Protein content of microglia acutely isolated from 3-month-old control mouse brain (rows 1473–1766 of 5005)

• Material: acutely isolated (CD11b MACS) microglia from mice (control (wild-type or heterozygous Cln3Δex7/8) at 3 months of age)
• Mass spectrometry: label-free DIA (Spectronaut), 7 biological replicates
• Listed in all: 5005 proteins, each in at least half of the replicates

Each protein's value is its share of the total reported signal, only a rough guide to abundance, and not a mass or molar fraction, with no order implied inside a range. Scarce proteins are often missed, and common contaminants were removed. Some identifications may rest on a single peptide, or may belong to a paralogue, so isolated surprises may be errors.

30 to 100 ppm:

| gene | name |
| --- | --- |
| Abhd14b | Putative protein-lysine deacylase ABHD14B |
| Abi1 | Abl interactor 1 |
| Acad9 | Complex I assembly factor ACAD9, mitochondrial |
| Acbd3 | Golgi resident protein GCP60 |
| Acot7 | Cytosolic acyl coenzyme A thioester hydrolase |
| Acot9 | Acyl-coenzyme A thioesterase 9, mitochondrial |
| Acsf2 | Medium-chain acyl-CoA ligase ACSF2, mitochondrial |
| Acsl5 | Long-chain-fatty-acid--CoA ligase 5 |
| Acy1 | Aminoacylase-1 |
| Adprs | ADP-ribosylhydrolase ARH3 |
| Adsl | Adenylosuccinate lyase |
| Adss1 | Adenylosuccinate synthetase isozyme 1 |
| Adss2 | Adenylosuccinate synthetase isozyme 2 |
| Afg3l2 | Mitochondrial inner membrane m-AAA protease component AFG3L2 |
| Agk | Acylglycerol kinase, mitochondrial |
| Agps | Alkyldihydroxyacetonephosphate synthase, peroxisomal |
| Aldoc | Fructose-bisphosphate aldolase C |
| Ankrd44 | Serine/threonine-protein phosphatase 6 regulatory ankyrin repeat subunit B |
| Anxa1 | Annexin A1 |
| Ap3m1 | AP-3 complex subunit mu-1 |
| Apbb2 | Amyloid beta precursor protein binding family B member 2 |
| Apoe | Apolipoprotein E |
| Arpp19 | cAMP-regulated phosphoprotein 19 |
| Asl | Argininosuccinate lyase |
| Atp5mk | ATP synthase F(0) complex subunit k, mitochondrial |
| Atp6v1f | V-type proton ATPase subunit F |
| Atp6v1h | V-type proton ATPase subunit H |
| Atxn2l | Ataxin-2-like protein |
| Bax | Apoptosis regulator BAX |
| Bcat2 | Branched-chain-amino-acid aminotransferase, mitochondrial |
| Bdh1 | D-beta-hydroxybutyrate dehydrogenase, mitochondrial |
| Blnk | B-cell linker protein |
| Brd4 | Bromodomain-containing protein 4 |
| Brox | BRO1 domain-containing protein BROX |
| C1qbp | Complement component 1 Q subcomponent-binding protein, mitochondrial |
| Cab39l | Calcium-binding protein 39-like |
| Camp | Cathelicidin antimicrobial peptide |
| Cbr4 | 3-oxoacyl-[acyl-carrier-protein] reductase |
| Ccz1 | Vacuolar fusion protein CCZ1 homolog |
| Cd9 | CD9 antigen |
| Cdipt | CDP-diacylglycerol--inositol 3-phosphatidyltransferase |
| Cdkn2aip | CDKN2A-interacting protein |
| Cdv3 | Protein CDV3 |
| Cend1 | Cell cycle exit and neuronal differentiation protein 1 |
| Cherp | Calcium homeostasis endoplasmic reticulum protein |
| Chkb | Choline/ethanolamine kinase |
| Ckap4 | Cytoskeleton-associated protein 4 |
| Clic6 | Chloride intracellular channel protein 6 |
| Cmtm6 | CKLF-like MARVEL transmembrane domain-containing protein 6 |
| Commd10 | COMM domain-containing protein 10 |
| Commd5 | COMM domain-containing protein 5 |
| Commd8 | COMM domain-containing protein 8 |
| Cops2 | COP9 signalosome complex subunit 2 |
| Cops6 | COP9 signalosome complex subunit 6 |
| Cops7a | COP9 signalosome complex subunit 7a |
| Cpne1 | Copine-1 |
| Crip2 | Cysteine-rich protein 2 |
| Crkl | Crk-like protein |
| Cryzl1 | Quinone oxidoreductase-like protein 1 |
| Csde1 | Cold shock domain-containing protein E1 |
| Csnk2a1 | Casein kinase II subunit alpha |
| Ctps2 | CTP synthase 2 |
| Cx3cl1 | Fractalkine |
| Cyb5r1 | NADH-cytochrome b5 reductase 1 |
| Czib | CXXC motif containing zinc binding protein |
| Dennd10 | DENN domain-containing protein 10 |
| Dhdh | Trans-1,2-dihydrobenzene-1,2-diol dehydrogenase |
| Dhrs7 | Dehydrogenase/reductase SDR family member 7 |
| Dhrs7b | Dehydrogenase/reductase SDR family member 7B |
| Dkc1 | H/ACA ribonucleoprotein complex subunit DKC1 |
| Dnajc8 | DnaJ homolog subfamily C member 8 |
| Dnm1l | Dynamin-1-like protein |
| Dock10 | Dedicator of cytokinesis protein 10 |
| Dpf2 | Zinc finger protein ubi-d4 |
| Dpm1 | Dolichol-phosphate mannosyltransferase subunit 1 |
| Drg1 | Developmentally-regulated GTP-binding protein 1 |
| Dusp3 | Dual specificity protein phosphatase 3 |
| Eci2 | Enoyl-CoA delta isomerase 2 |
| Eif2s3x | Eukaryotic translation initiation factor 2 subunit 3, X-linked |
| Eif3l | Eukaryotic translation initiation factor 3 subunit L |
| Eif4g1 | Eukaryotic translation initiation factor 4 gamma 1 |
| Eif5 | Eukaryotic translation initiation factor 5 |
| Eif6 | Eukaryotic translation initiation factor 6 |
| Emc2 | ER membrane protein complex subunit 2 |
| Enoph1 | Enolase-phosphatase E1 |
| Epn1 | Epsin-1 |
| Ergic1 | Endoplasmic reticulum-Golgi intermediate compartment protein 1 |
| Faf2 | FAS-associated factor 2 |
| Fbxo22 | F-box only protein 22 |
| Fmnl3 | Formin-like protein 3 |
| Fn3krp | Ketosamine-3-kinase |
| Fnbp1 | Formin-binding protein 1 |
| Fyb1 | FYN-binding protein 1 |
| Gabpa | GA-binding protein alpha chain |
| Gcc2 | GRIP and coiled-coil domain-containing protein 2 |
| Gdi1 | Rab GDP dissociation inhibitor alpha |
| Glrx | Glutaredoxin-1 |
| Gmppb | Mannose-1-phosphate guanylyltransferase catalytic subunit beta |
| Gna13 | Guanine nucleotide-binding protein subunit alpha-13 |
| Golm1 | Golgi membrane protein 1 |
| Gpd1 | Glycerol-3-phosphate dehydrogenase [NAD(+)], cytoplasmic |
| Gpr34 | Probable G-protein coupled receptor 34 |
| Gsta4 | Glutathione S-transferase A4 |
| Gucy1b1 | Guanylate cyclase soluble subunit beta-1 |
| Hacd3 | Very-long-chain (3R)-3-hydroxyacyl-CoA dehydratase 3 |
| Hagh | Hydroxyacylglutathione hydrolase, mitochondrial |
| Hdgfl2 | Hepatoma-derived growth factor-related protein 2 |
| Hgs | Hepatocyte growth factor-regulated tyrosine kinase substrate |
| Hibadh | 3-hydroxyisobutyrate dehydrogenase, mitochondrial |
| Hint2 | Adenosine 5'-monophosphoramidase HINT2 |
| Hpcal1 | Hippocalcin-like protein 1 |
| Iars1 | Isoleucine--tRNA ligase, cytoplasmic |
| Ide | Insulin-degrading enzyme |
| Igbp1 | Immunoglobulin-binding protein 1 |
| Ipo5 | Importin-5 |
| Isyna1 | Inositol-3-phosphate synthase 1 |
| Krt8 | Keratin, type II cytoskeletal 8 |
| Lactb2 | Endoribonuclease LACTB2 |
| Lamtor3 | Ragulator complex protein LAMTOR3 |
| Lamtor5 | Ragulator complex protein LAMTOR5 |
| Lcn2 | Neutrophil gelatinase-associated lipocalin |
| Letm1 | Mitochondrial proton/calcium exchanger protein |
| Lgals3bp | Galectin-3-binding protein |
| Lpxn | Leupaxin |
| Lrp1 | Prolow-density lipoprotein receptor-related protein 1 |
| Lrpprc | Leucine-rich PPR motif-containing protein, mitochondrial |
| Lsm5 | U6 snRNA-associated Sm-like protein LSm5 |
| Lsm7 | U6 snRNA-associated Sm-like protein LSm7 |
| Ltc4s | Leukotriene C4 synthase |
| Macf1 | Microtubule-actin cross-linking factor 1, isoforms 1/2/3/4 |
| Magt1 | Dolichyl-diphosphooligosaccharide--protein glycosyltransferase subunit MAGT1 |
| Man2b1 | Lysosomal alpha-mannosidase |
| Man2c1 | Alpha-mannosidase 2C1 |
| Manba | Beta-mannosidase |
| Map3k4 | Mitogen-activated protein kinase kinase kinase 4 |
| Me2 | NAD-dependent malic enzyme, mitochondrial |
| Mef2c | Myocyte-specific enhancer factor 2C |
| Mesd | LRP chaperone MESD |
| Micos13 | MICOS complex subunit MIC13 |
| Mpp1 | 55 kDa erythrocyte membrane protein |
| Mrpl12 | Large ribosomal subunit protein bL12m |
| Msrb2 | Methionine-R-sulfoxide reductase B2, mitochondrial |
| Mylk | Myosin light chain kinase, smooth muscle |
| Naa15 | N-alpha-acetyltransferase 15, NatA auxiliary subunit |
| Naaa | N-acylethanolamine-hydrolyzing acid amidase |
| Nae1 | NEDD8-activating enzyme E1 regulatory subunit |
| Nagk | N-acetyl-D-glucosamine kinase |
| Napg | Gamma-soluble NSF attachment protein |
| Ncbp1 | Nuclear cap-binding protein subunit 1 |
| Ndufb6 | NADH dehydrogenase [ubiquinone] 1 beta subcomplex subunit 6 |
| Nefl | Neurofilament light polypeptide |
| Nfu1 | NFU1 iron-sulfur cluster scaffold homolog, mitochondrial |
| Nit1 | Deaminated glutathione amidase |
| Nme3 | Nucleoside diphosphate kinase 3 |
| Nmral1 | NmrA-like family domain-containing protein 1 |
| Npepl1 | Probable aminopeptidase NPEPL1 |
| Nt5c3a | Cytosolic 5'-nucleotidase 3A |
| Nudc | Nuclear migration protein nudC |
| Nudt16l1 | Tudor-interacting repair regulator protein |
| Nudt5 | ADP-sugar pyrophosphatase |
| Opa1 | Dynamin-like GTPase OPA1, mitochondrial |
| Ostf1 | Osteoclast-stimulating factor 1 |
| P2rx7 | P2X purinoceptor 7 |
| P4ha1 | Prolyl 4-hydroxylase subunit alpha-1 |
| Pacs1 | Phosphofurin acidic cluster sorting protein 1 |
| Paip1 | Polyadenylate-binding protein-interacting protein 1 |
| Paox | Peroxisomal N(1)-acetyl-spermine/spermidine oxidase |
| Pcmt1 | Protein-L-isoaspartate(D-aspartate) O-methyltransferase |
| Pdcd10 | Programmed cell death protein 10 |
| Pde3b | cGMP-inhibited 3',5'-cyclic phosphodiesterase 3B |
| Pdlim5 | PDZ and LIM domain protein 5 |
| Pds5a | Sister chromatid cohesion protein PDS5 homolog A |
| Pecr | Peroxisomal trans-2-enoyl-CoA reductase |
| Pfdn2 | Prefoldin subunit 2 |
| Pfdn6 | Prefoldin subunit 6 |
| Pip4p1 | Type 1 phosphatidylinositol 4,5-bisphosphate 4-phosphatase |
| Pkn1 | Serine/threonine-protein kinase N1 |
| Plaa | Phospholipase A-2-activating protein |
| Plgrkt | Plasminogen receptor (KT) |
| Polr2a | DNA-directed RNA polymerase II subunit RPB1 |
| Ppa1 | Inorganic pyrophosphatase |
| Ppa2 | Inorganic pyrophosphatase 2, mitochondrial |
| Ppfia2 | Liprin-alpha-2 |
| Ppm1h | Protein phosphatase 1H |
| Ppp1r12a | Protein phosphatase 1 regulatory subunit 12A |
| Ppp1r18 | Phostensin |
| Ppp2r2a | Serine/threonine-protein phosphatase 2A 55 kDa regulatory subunit B alpha isoform |
| Pqbp1 | Polyglutamine-binding protein 1 |
| Preb | Guanine nucleotide-exchange factor SEC12 |
| Prkaa1 | 5'-AMP-activated protein kinase catalytic subunit alpha-1 |
| Prkacb | cAMP-dependent protein kinase catalytic subunit beta |
| Prpf38b | Pre-mRNA-splicing factor 38B |
| Prpf40a | Pre-mRNA-processing factor 40 homolog A |
| Prrc1 | Protein PRRC1 |
| Prxl2a | Peroxiredoxin-like 2A |
| Pttg1ip | Pituitary tumor-transforming gene 1 protein-interacting protein |
| Pycr3 | Pyrroline-5-carboxylate reductase 3 |
| Pygm | Glycogen phosphorylase, muscle form |
| Rab21 | Ras-related protein Rab-21 |
| Rab22a | Ras-related protein Rab-22A |
| Rab3gap2 | Rab3 GTPase-activating protein non-catalytic subunit |
| Ralb | Ras-related protein Ral-B |
| Rap1a | Ras-related protein Rap-1A |
| Rap2c | Ras-related protein Rap-2c |
| Rassf2 | Ras association domain-containing protein 2 |
| Rbm12 | RNA-binding protein 12 |
| Rbm17 | Splicing factor 45 |
| Rbm8a | RNA-binding protein 8A |
| Rdh14 | Retinol dehydrogenase 14 |
| Rel | Proto-oncogene c-Rel |
| Rela | Transcription factor p65 |
| Rnf114 | E3 ubiquitin-protein ligase RNF114 |
| Rock2 | Rho-associated protein kinase 2 |
| Rpl37a | Large ribosomal subunit protein eL43 |
| Rraga | Ras-related GTP-binding protein A |
| Rragc | Ras-related GTP-binding protein C |
| Sdhc | Succinate dehydrogenase cytochrome b560 subunit, mitochondrial |
| Sec23a | Protein transport protein Sec23A |
| Sec23b | Protein transport protein Sec23B |
| Sec62 | Translocation protein SEC62 |
| Sf3b4 | Splicing factor 3B subunit 4 |
| Sf3b5 | Splicing factor 3B subunit 5 |
| Sgta | Small glutamine-rich tetratricopeptide repeat-containing protein alpha |
| Sirpa | Tyrosine-protein phosphatase non-receptor type substrate 1 |
| Slc25a1 | Tricarboxylate transport protein, mitochondrial |
| Slc25a20 | Mitochondrial carnitine/acylcarnitine carrier protein |
| Slc29a3 | Equilibrative nucleoside transporter 3 |
| Slc44a2 | Choline transporter-like protein 2 |
| Slc4a2 | Anion exchange protein 2 |
| Slmap | Sarcolemmal membrane-associated protein |
| Smarca2 | SWI/SNF-related matrix-associated actin-dependent regulator of chromatin subfamily A member 2 |
| Smarcb1 | SWI/SNF-related matrix-associated actin-dependent regulator of chromatin subfamily B member 1 |
| Smchd1 | Structural maintenance of chromosomes flexible hinge domain-containing protein 1 |
| Smpd1 | Sphingomyelin phosphodiesterase |
| Snrpc | U1 small nuclear ribonucleoprotein C |
| Snrpd1 | Small nuclear ribonucleoprotein Sm D1 |
| Snx18 | Sorting nexin-18 |
| Snx27 | Sorting nexin-27 |
| Snx9 | Sorting nexin-9 |
| Sptbn1 | Spectrin beta chain, non-erythrocytic 1 |
| Srp54 | Signal recognition particle subunit SRP54 |
| Stk10 | Serine/threonine-protein kinase 10 |
| Stk4 | Serine/threonine-protein kinase 4 |
| Stoml2 | Stomatin-like protein 2, mitochondrial |
| Stx1b | Syntaxin-1B |
| Sun2 | SUN domain-containing protein 2 |
| Surf4 | Surfeit locus protein 4 |
| Syn1 | Synapsin-1 |
| Syt1 | Synaptotagmin-1 |
| Tax1bp3 | Tax1-binding protein 3 |
| Tbl1xr1 | F-box-like/WD repeat-containing protein TBL1XR1 |
| Thoc2 | THO complex subunit 2 |
| Thumpd1 | THUMP domain-containing protein 1 |
| Timm50 | Mitochondrial import inner membrane translocase subunit TIM50 |
| Timm9 | Mitochondrial import inner membrane translocase subunit Tim9 |
| Tlr3 | Toll-like receptor 3 |
| Tmed4 | Transmembrane emp24 domain-containing protein 4 |
| Tmem14c | Transmembrane protein 14C |
| Tmx1 | Thioredoxin-related transmembrane protein 1 |
| Tnfaip8 | Tumor necrosis factor alpha-induced protein 8 |
| Tom1 | Target of Myb1 membrane trafficking protein |
| Tomm22 | Mitochondrial import receptor subunit TOM22 homolog |
| Tomm70 | Mitochondrial import receptor subunit TOM70 |
| Tpm1 | Tropomyosin alpha-1 chain |
| Trap1 | Heat shock protein 75 kDa, mitochondrial |
| Trappc3 | Trafficking protein particle complex subunit 3 |
| Trim36 | E3 ubiquitin-protein ligase Trim36 |
| Trmt2a | tRNA (uracil-5-)-methyltransferase homolog A |
| Tsnax | Translin-associated protein X |
| Ttll12 | Tubulin--tyrosine ligase-like protein 12 |
| Txndc12 | Thioredoxin domain-containing protein 12 |
| Txnrd1 | Thioredoxin reductase 1, cytoplasmic |
| Uba5 | Ubiquitin-like modifier-activating enzyme 5 |
| Ube2j1 | Ubiquitin-conjugating enzyme E2 J1 |
| Ublcp1 | Ubiquitin-like domain-containing CTD phosphatase 1 |
| Ubqln1 | Ubiquilin-1 |
| Ubtf | Nucleolar transcription factor 1 |
| Ubxn1 | UBX domain-containing protein 1 |
| Uchl1 | Ubiquitin carboxyl-terminal hydrolase isozyme L1 |
| Ufm1 | Ubiquitin-fold modifier 1 |
| Umps | Uridine 5'-monophosphate synthase |
| Upf1 | Regulator of nonsense transcripts 1 |
| Vcl | Vinculin |
| Vps11 | Vacuolar protein sorting-associated protein 11 homolog |
| Vps16 | Vacuolar protein sorting-associated protein 16 homolog |
| Vps25 | Vacuolar protein-sorting-associated protein 25 |
| Vps26c | Vacuolar protein sorting-associated protein 26C |
| Vps33a | Vacuolar protein sorting-associated protein 33A |
| Wdr82 | WD repeat-containing protein 82 |
| Wdsub1 | WD repeat, SAM and U-box domain-containing protein 1 |
| Xpnpep1 | Xaa-Pro aminopeptidase 1 |
| Ythdf3 | YTH domain-containing family protein 3 |
| Zmpste24 | CAAX prenyl protease 1 homolog |
| Zyx | Zyxin |